Title: Uncharacterized protein (5572640), Aedes aegypti [Q17K08]

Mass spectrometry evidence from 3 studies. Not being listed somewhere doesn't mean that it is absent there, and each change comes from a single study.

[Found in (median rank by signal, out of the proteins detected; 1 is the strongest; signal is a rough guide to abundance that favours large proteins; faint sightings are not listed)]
larva  no. 540 of 860 (1 study)
midgut  no. 1500 of 2900 (1 study)
testis (Aedes aegypti with Wolbachia pipientis)  no. 1400 of 2400 (1 study)